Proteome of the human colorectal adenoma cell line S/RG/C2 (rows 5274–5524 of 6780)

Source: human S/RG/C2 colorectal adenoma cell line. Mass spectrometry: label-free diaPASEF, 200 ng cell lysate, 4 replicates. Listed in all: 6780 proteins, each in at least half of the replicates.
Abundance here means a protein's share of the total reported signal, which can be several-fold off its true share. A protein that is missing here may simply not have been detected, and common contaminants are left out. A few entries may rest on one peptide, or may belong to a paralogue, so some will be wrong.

| Symbol | Name | Amount (ppm) | Found in |
| --- | --- | --- | --- |
| RAC2 | Ras-related C3 botulinum toxin substrate 2 | 12 | 4/4 |
| ST3GAL4 | CMP-N-acetylneuraminate-beta-galactosamide-alpha-2,3-sialyltransferase 4 | 12 | 4/4 |
| TMED8 | Protein TMED8 | 12 | 4/4 |
| KIF19 | Kinesin-like protein KIF19 | 12 | 4/4 |
| DCAF1 | DDB1- and CUL4-associated factor 1 | 12 | 4/4 |
| ULBP3 | UL16-binding protein 3 | 12 | 3/4 |
| PPOX | Protoporphyrinogen oxidase | 12 | 4/4 |
| OXSM | 3-oxoacyl-[acyl-carrier-protein] synthase, mitochondrial | 12 | 4/4 |
| TOB1 | Protein Tob1 | 12 | 4/4 |
| SPDL1 | Protein Spindly | 12 | 4/4 |
| PHC1 | Polyhomeotic-like protein 1 | 12 | 3/4 |
| CDK2 | Cyclin-dependent kinase 2 | 12 | 4/4 |
| ANKMY2 | Ankyrin repeat and MYND domain-containing protein 2 | 12 | 4/4 |
| RBKS | Ribokinase | 12 | 4/4 |
| GIT2 | ARF GTPase-activating protein GIT2 | 12 | 4/4 |
| CCDC137 | Coiled-coil domain-containing protein 137 | 12 | 4/4 |
| TAF5 | Transcription initiation factor TFIID subunit 5 | 12 | 4/4 |
| HABP4 | Intracellular hyaluronan-binding protein 4 | 12 | 4/4 |
| SEMA5A | Semaphorin-5A | 12 | 4/4 |
| RHOF | Rho-related GTP-binding protein RhoF | 11 | 4/4 |
| CNOT6L | CCR4-NOT transcription complex subunit 6-like | 11 | 4/4 |
| DSCC1 | Sister chromatid cohesion protein DCC1 | 11 | 4/4 |
| OXNAD1 | Oxidoreductase NAD-binding domain-containing protein 1 | 11 | 4/4 |
| NOSTRIN | Nostrin | 11 | 4/4 |
| RPA1 | Replication protein A 70 kDa DNA-binding subunit | 11 | 4/4 |
| ZMYM2 | Zinc finger MYM-type protein 2 | 11 | 4/4 |
| SASS6 | Spindle assembly abnormal protein 6 homolog | 11 | 4/4 |
| CCNYL1 | Cyclin-Y-like protein 1 | 11 | 4/4 |
| DDX10 | Probable ATP-dependent RNA helicase DDX10 | 11 | 4/4 |
| ACTR5 | Actin-related protein 5 | 11 | 4/4 |
| OSBPL3 | Oxysterol-binding protein-related protein 3 | 11 | 4/4 |
| SLC25A25 | Mitochondrial adenyl nucleotide antiporter SLC25A25 | 11 | 4/4 |
| OGFOD1 | Prolyl 3-hydroxylase OGFOD1 | 11 | 4/4 |
| ABCC5 | ATP-binding cassette sub-family C member 5 | 11 | 3/4 |
| EED | Polycomb protein EED | 11 | 4/4 |
| LZTS3 | Leucine zipper putative tumor suppressor 3 | 11 | 4/4 |
| POSTN | Periostin | 11 | 4/4 |
| PRADC1 | Protease-associated domain-containing protein 1 | 11 | 4/4 |
| SPATA13 | Spermatogenesis-associated protein 13 | 11 | 4/4 |
| ABCA2 | ATP-binding cassette sub-family A member 2 | 11 | 4/4 |
| DCBLD2 | Discoidin, CUB and LCCL domain-containing protein 2 | 11 | 4/4 |
| MYBBP1A | Myb-binding protein 1A | 11 | 4/4 |
| HNRNPCL3/HNRNPCL1/HNRNPCL4 | Heterogeneous nuclear ribonucleoprotein C-like 3 | 11 | 3/4 |
| MYH10 | Myosin-10 | 11 | 4/4 |
| BPTF | Nucleosome-remodeling factor subunit BPTF | 11 | 4/4 |
| MOB2 | MOB kinase activator 2 | 11 | 4/4 |
| ARID4B | AT-rich interactive domain-containing protein 4B | 11 | 4/4 |
| PDE6D | Retinal rod rhodopsin-sensitive cGMP 3',5'-cyclic phosphodiesterase subunit delta | 11 | 4/4 |
| CETN3 | Centrin-3 | 11 | 4/4 |
| ALKBH6 | Probable RNA/DNA demethylase ALKBH6 | 11 | 4/4 |
| ARHGAP8 | Rho GTPase-activating protein 8 | 11 | 4/4 |
| INTS2 | Integrator complex subunit 2 | 11 | 4/4 |
| RASEF | Ras and EF-hand domain-containing protein | 11 | 4/4 |
| SLC35F6 | Solute carrier family 35 member F6 | 11 | 4/4 |
| DCTN4 | Dynactin subunit 4 | 11 | 4/4 |
| SPA17 | Sperm surface protein Sp17 | 11 | 4/4 |
| AJUBA | LIM domain-containing protein ajuba | 11 | 4/4 |
| A1CF | APOBEC1 complementation factor | 11 | 4/4 |
| SH3YL1 | SH3 domain-containing YSC84-like protein 1 | 11 | 4/4 |
| RRP8 | Ribosomal RNA-processing protein 8 | 11 | 4/4 |
| ACAD10 | Acyl-CoA dehydrogenase family member 10 | 11 | 4/4 |
| ZNHIT2 | Zinc finger HIT domain-containing protein 2 | 11 | 4/4 |
| NDEL1 | Nuclear distribution protein nudE-like 1 | 11 | 4/4 |
| NUDT15 | Nucleotide triphosphate diphosphatase NUDT15 | 11 | 4/4 |
| RASA1 | Ras GTPase-activating protein 1 | 11 | 4/4 |
| PPIL4 | Peptidyl-prolyl cis-trans isomerase-like 4 | 11 | 4/4 |
| TUT7 | Terminal uridylyltransferase 7 | 11 | 4/4 |
| OSBPL8 | Oxysterol-binding protein-related protein 8 | 11 | 4/4 |
| CMSS1 | Protein CMSS1 | 11 | 4/4 |
| CWF19L1 | CWF19-like protein 1 | 11 | 4/4 |
| CAMK1 | Calcium/calmodulin-dependent protein kinase type 1 | 11 | 4/4 |
| NEK7 | Serine/threonine-protein kinase Nek7 | 11 | 4/4 |
| NDFIP2 | NEDD4 family-interacting protein 2 | 11 | 4/4 |
| RNF146 | E3 ubiquitin-protein ligase RNF146 | 11 | 4/4 |
| IARS |  | 11 | 4/4 |
| IL18R1 | Interleukin-18 receptor 1 | 11 | 4/4 |
| FURIN | Furin | 11 | 4/4 |
| TERF2 | Telomeric repeat-binding factor 2 | 11 | 4/4 |
| HELZ | Probable helicase with zinc finger domain | 11 | 4/4 |
| GEMIN8 | Gem-associated protein 8 | 11 | 4/4 |
| TRADD | Tumor necrosis factor receptor type 1-associated DEATH domain protein | 11 | 4/4 |
| UGT8 | 2-hydroxyacylsphingosine 1-beta-galactosyltransferase | 11 | 4/4 |
| EAF2 | ELL-associated factor 2 | 11 | 3/4 |
| SP6 | Transcription factor Sp6 | 11 | 4/4 |
| N4BP2L2 | NEDD4-binding protein 2-like 2 | 11 | 4/4 |
| PRKCI | Protein kinase C iota type | 11 | 4/4 |
| RMND5A | E3 ubiquitin-protein transferase RMND5A | 11 | 4/4 |
| ATXN1 | Ataxin-1 | 11 | 4/4 |
| DHX29 | ATP-dependent RNA helicase DHX29 | 11 | 4/4 |
| RO60 | RNA-binding protein RO60 | 11 | 4/4 |
| ZDHHC3 | Palmitoyltransferase ZDHHC3 | 11 | 4/4 |
| DERPC | Decreased expression in renal and prostate cancer protein | 11 | 3/4 |
| TEP1 | Telomerase protein component 1 | 11 | 4/4 |
| RIC8A | Chaperone Ric-8A | 11 | 4/4 |
| SUOX | Sulfite oxidase, mitochondrial | 11 | 4/4 |
| ARL8A | ADP-ribosylation factor-like protein 8A | 11 | 4/4 |
| PI4K2B | Phosphatidylinositol 4-kinase type 2-beta | 11 | 4/4 |
| OVOS2 |  | 11 | 4/4 |
| KANK1 | KN motif and ankyrin repeat domain-containing protein 1 | 11 | 4/4 |
| LTBP1 | Latent-transforming growth factor beta-binding protein 1 | 11 | 4/4 |
| SPECC1L | Cytospin-A | 11 | 4/4 |
| EOLA1/EOLA2 | Protein EOLA1 | 11 | 4/4 |
| PDLIM2 | PDZ and LIM domain protein 2 | 11 | 4/4 |
| CDKN2B | Cyclin-dependent kinase 4 inhibitor B | 11 | 4/4 |
| UBP1 | Upstream-binding protein 1 | 11 | 4/4 |
| TREX1 | Three-prime repair exonuclease 1 | 11 | 4/4 |
| MTERF4 | Transcription termination factor 4, mitochondrial | 11 | 4/4 |
| ZNF638 | Zinc finger protein 638 | 11 | 4/4 |
| CHTOP | Chromatin target of PRMT1 protein | 11 | 4/4 |
| UBE3C | Ubiquitin-protein ligase E3C | 11 | 4/4 |
| ERBB3 | Receptor tyrosine-protein kinase erbB-3 | 11 | 4/4 |
| BCL6 | B-cell lymphoma 6 protein | 11 | 3/4 |
| TICAM1 | TIR domain-containing adapter molecule 1 | 11 | 3/4 |
| PRR14L | Protein PRR14L | 11 | 4/4 |
| LPGAT1 | Acyl-CoA:lysophosphatidylglycerol acyltransferase 1 | 11 | 4/4 |
| RTKN | Rhotekin | 11 | 4/4 |
| MORC3 | MORC family CW-type zinc finger protein 3 | 11 | 3/4 |
| NDUFAF6 | NADH dehydrogenase (ubiquinone) complex I, assembly factor 6 | 11 | 4/4 |
| LYAR | Cell growth-regulating nucleolar protein | 11 | 4/4 |
| IL17RA | Interleukin-17 receptor A | 11 | 4/4 |
| ZNG1B/ZNG1A | Zinc-regulated GTPase metalloprotein activator 1B | 11 | 4/4 |
| MAML1 | Mastermind-like protein 1 | 11 | 4/4 |
| ATAD2 | ATPase family AAA domain-containing protein 2 | 11 | 4/4 |
| L1RE1 | LINE-1 retrotransposable element ORF1 protein | 11 | 4/4 |
| NEU3 | Sialidase-3 | 11 | 4/4 |
| SLC35B3 | Adenosine 3'-phospho 5'-phosphosulfate transporter 2 | 11 | 4/4 |
| SPAG5 | Sperm-associated antigen 5 | 11 | 4/4 |
| GAN | Gigaxonin | 11 | 4/4 |
| LAMA5 | Laminin subunit alpha-5 | 11 | 4/4 |
| NFKB2 | Nuclear factor NF-kappa-B p100 subunit | 11 | 4/4 |
| DRG2 | Developmentally-regulated GTP-binding protein 2 | 11 | 4/4 |
| TMPPE | Transmembrane protein with metallophosphoesterase domain | 11 | 4/4 |
| THOC2 | THO complex subunit 2 | 11 | 4/4 |
| STK4 | Serine/threonine-protein kinase 4 | 11 | 4/4 |
| PSMG2 | Proteasome assembly chaperone 2 | 11 | 4/4 |
| LIAS | Lipoyl synthase, mitochondrial | 11 | 4/4 |
| YJU2 | Splicing factor YJU2 | 11 | 4/4 |
| CRNKL1 | Crooked neck-like protein 1 | 11 | 4/4 |
| MTRF1L | Peptide chain release factor 1-like, mitochondrial | 11 | 4/4 |
| CINP | Cyclin-dependent kinase 2-interacting protein | 11 | 4/4 |
| ITGB8 | Integrin beta-8 | 11 | 4/4 |
| POLR3F | DNA-directed RNA polymerase III subunit RPC6 | 11 | 4/4 |
| UBE3A | Ubiquitin-protein ligase E3A | 11 | 4/4 |
| BACH1 | Transcription regulator protein BACH1 | 11 | 4/4 |
| FECH | Ferrochelatase, mitochondrial | 11 | 4/4 |
| XRN1 | 5'-3' exoribonuclease 1 | 11 | 4/4 |
| RTCA | RNA 3'-terminal phosphate cyclase | 11 | 4/4 |
| PHACTR2 | Phosphatase and actin regulator 2 | 11 | 4/4 |
| LIF | Leukemia inhibitory factor | 11 | 4/4 |
| FILIP1L | Filamin A-interacting protein 1-like | 10 | 4/4 |
| LRIG3 | Leucine-rich repeats and immunoglobulin-like domains protein 3 | 10 | 4/4 |
| BAP1 | Ubiquitin carboxyl-terminal hydrolase BAP1 | 10 | 3/4 |
| PRKAB1 | 5'-AMP-activated protein kinase subunit beta-1 | 10 | 4/4 |
| MSL1 | Male-specific lethal 1 homolog | 10 | 4/4 |
| SCIN | Scinderin | 10 | 4/4 |
| JOSD2 | Josephin-2 | 10 | 3/4 |
| IHH | Indian hedgehog protein | 10 | 4/4 |
| ZC3H7A | Zinc finger CCCH domain-containing protein 7A | 10 | 4/4 |
| CCDC88C | Protein Daple | 10 | 4/4 |
| THOC6 | THO complex subunit 6 | 10 | 4/4 |
| USP39 | Ubiquitin carboxyl-terminal hydrolase 39 | 10 | 4/4 |
| DIP2B | Disco-interacting protein 2 homolog B | 10 | 4/4 |
| CDK5RAP1 | Mitochondrial tRNA methylthiotransferase CDK5RAP1 | 10 | 3/4 |
| FAM98C | Protein FAM98C | 10 | 4/4 |
| GRAMD2B | GRAM domain-containing protein 2B | 10 | 4/4 |
| TIA1 | Cytotoxic granule associated RNA binding protein TIA1 | 10 | 4/4 |
| LRRC8A | Volume-regulated anion channel subunit LRRC8A | 10 | 4/4 |
| TENT4B | Terminal nucleotidyltransferase 4B | 10 | 4/4 |
| RNMT | mRNA cap guanine-N(7) methyltransferase | 10 | 4/4 |
| TMEM222 | Transmembrane protein 222 | 10 | 4/4 |
| WFS1 | Wolframin | 10 | 4/4 |
| UGT2B11 | UDP-glucuronosyltransferase 2B11 | 10 | 3/4 |
| LPXN | Leupaxin | 10 | 4/4 |
| PLXNA1 | Plexin-A1 | 10 | 4/4 |
| TIGAR | Fructose-2,6-bisphosphatase TIGAR | 10 | 4/4 |
| NCAM2 | Neural cell adhesion molecule 2 | 10 | 4/4 |
| SEC16B | Protein transport protein Sec16B | 10 | 4/4 |
| SLC12A4 | Solute carrier family 12 member 4 | 10 | 3/4 |
| AP1S2 | AP-1 complex subunit sigma-2 | 10 | 4/4 |
| ABCB6 | ATP-binding cassette sub-family B member 6 | 10 | 4/4 |
| JMJD1C | Probable JmjC domain-containing histone demethylation protein 2C | 10 | 4/4 |
| EAPP | E2F-associated phosphoprotein | 10 | 3/4 |
| MCMBP | Mini-chromosome maintenance complex-binding protein | 10 | 4/4 |
| BMI1 | Polycomb complex protein BMI-1 | 10 | 4/4 |
| APBB2 | Amyloid beta precursor protein binding family B member 2 | 10 | 4/4 |
| NCALD | Neurocalcin-delta | 10 | 3/4 |
| RAB30 | Ras-related protein Rab-30 | 10 | 4/4 |
| PTCD1 | Pentatricopeptide repeat-containing protein 1, mitochondrial | 10 | 4/4 |
| MTERF3 | Transcription termination factor 3, mitochondrial | 10 | 4/4 |
| SCFD2 | Sec1 family domain-containing protein 2 | 10 | 4/4 |
| SLC35F2 | Solute carrier family 35 member F2 | 10 | 4/4 |
| PPT2 | Lysosomal thioesterase PPT2 | 10 | 3/4 |
| HELLS | Lymphoid-specific helicase | 10 | 4/4 |
| IFRD2 | Interferon-related developmental regulator 2 | 10 | 4/4 |
| MAP3K20 | Mitogen-activated protein kinase kinase kinase 20 | 10 | 4/4 |
| CRLF3 | Cytokine receptor-like factor 3 | 10 | 4/4 |
| GMIP | GEM-interacting protein | 10 | 4/4 |
| CLCN7 | H(+)/Cl(-) exchange transporter 7 | 10 | 4/4 |
| BRAT1 | Integrator complex assembly factor BRAT1 | 10 | 4/4 |
| UIMC1 | BRCA1-A complex subunit RAP80 | 10 | 4/4 |
| RMND1 | Required for meiotic nuclear division protein 1 homolog | 10 | 4/4 |
| IDNK | Probable gluconokinase | 10 | 4/4 |
| METTL1 | tRNA (guanine-N(7)-)-methyltransferase | 10 | 4/4 |
| LLGL1 | Lethal(2) giant larvae protein homolog 1 | 10 | 4/4 |
| PEX3 | Peroxisomal biogenesis factor 3 | 10 | 4/4 |
| SAMD13 | Sterile alpha motif domain-containing protein 13 | 10 | 4/4 |
| PPFIBP2 | Liprin-beta-2 | 10 | 4/4 |
| MTFR1 | Mitochondrial fission regulator 1 | 10 | 4/4 |
| SHPK | Sedoheptulokinase | 10 | 4/4 |
| STYK1 | Tyrosine-protein kinase STYK1 | 10 | 4/4 |
| CUEDC1 | CUE domain-containing protein 1 | 10 | 3/4 |
| UPF3A | Regulator of nonsense transcripts 3A | 10 | 4/4 |
| PRDM2 | PR domain zinc finger protein 2 | 10 | 4/4 |
| PTRH1 | Peptidyl-tRNA hydrolase | 10 | 4/4 |
| DHX16 | Pre-mRNA-splicing factor ATP-dependent RNA helicase DHX16 | 10 | 4/4 |
| KMT2D | Histone-lysine N-methyltransferase 2D | 10 | 4/4 |
| NUP85 | Nuclear pore complex protein Nup85 | 10 | 4/4 |
| TUBB3 | Tubulin beta-3 chain | 10 | 4/4 |
| PLCD1 | 1-phosphatidylinositol 4,5-bisphosphate phosphodiesterase delta-1 | 10 | 4/4 |
| EXD2 | Exonuclease 3'-5' domain-containing protein 2 | 10 | 4/4 |
| SUN1 | SUN domain-containing protein 1 | 10 | 4/4 |
| RDH10 | Retinol dehydrogenase 10 | 10 | 4/4 |
| POMK | Protein O-mannose kinase | 10 | 4/4 |
| DAXX | Death domain-associated protein 6 | 10 | 4/4 |
| CDS1 | Phosphatidate cytidylyltransferase 1 | 9.9 | 4/4 |
| MEIS2 | Homeobox protein Meis2 | 9.9 | 3/4 |
| SLC19A1 | Reduced folate transporter | 9.9 | 4/4 |
| WDR83 | WD repeat domain-containing protein 83 | 9.9 | 4/4 |
| SIRT1 | NAD-dependent protein deacetylase sirtuin-1 | 9.9 | 4/4 |
| ARFGEF1 | Brefeldin A-inhibited guanine nucleotide-exchange protein 1 | 9.9 | 4/4 |
| ANKS6 | Ankyrin repeat and SAM domain-containing protein 6 | 9.9 | 4/4 |
| GDAP2 | Ganglioside-induced differentiation-associated protein 2 | 9.9 | 4/4 |
| GIGYF1 | GRB10-interacting GYF protein 1 | 9.9 | 4/4 |
| EVX1 | Homeobox even-skipped homolog protein 1 | 9.9 | 4/4 |
| CBL | E3 ubiquitin-protein ligase CBL | 9.9 | 4/4 |
| SLC7A6OS | Probable RNA polymerase II nuclear localization protein SLC7A6OS | 9.9 | 3/4 |
| ARHGEF40 | Rho guanine nucleotide exchange factor 40 | 9.9 | 4/4 |
| LCP1 | Plastin-2 | 9.9 | 4/4 |
| IMPDH1 | Inosine-5'-monophosphate dehydrogenase 1 | 9.8 | 4/4 |
| MPHOSPH8 | M-phase phosphoprotein 8 | 9.8 | 4/4 |
| ZC3HC1 | Zinc finger C3HC-type protein 1 | 9.8 | 4/4 |
| NRCAM | Neuronal cell adhesion molecule | 9.8 | 4/4 |
| USP28 | Ubiquitin carboxyl-terminal hydrolase 28 | 9.8 | 4/4 |
| EPSTI1 | Epithelial-stromal interaction protein 1 | 9.8 | 4/4 |
| RUSC1 | AP-4 complex accessory subunit RUSC1 | 9.8 | 4/4 |
| MAP3K11 | Mitogen-activated protein kinase kinase kinase 11 | 9.8 | 4/4 |
| FIZ1 | Flt3-interacting zinc finger protein 1 | 9.8 | 4/4 |
| SAMD12 | Sterile alpha motif domain-containing protein 12 | 9.8 | 4/4 |
| PIK3R1 | Phosphatidylinositol 3-kinase regulatory subunit alpha | 9.8 | 4/4 |
| NHLRC2 | NHL repeat-containing protein 2 | 9.8 | 4/4 |
| FRRS1 | Ferric-chelate reductase 1 | 9.8 | 3/4 |